Title: GLYMA_01G047000, 60S ribosomal protein L34, Glycine max

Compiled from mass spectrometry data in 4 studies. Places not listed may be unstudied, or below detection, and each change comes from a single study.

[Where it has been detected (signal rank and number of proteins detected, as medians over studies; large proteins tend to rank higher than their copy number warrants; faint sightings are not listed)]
- radicle; #850 of 3100 (1 study)
- leaf; #640 of 1300 (2 studies, 530 to 740)
- root; #1300 of 5500 (1 study)
- leaf (Glycine max with Tetranychus urticae); #520 of 840 (1 study)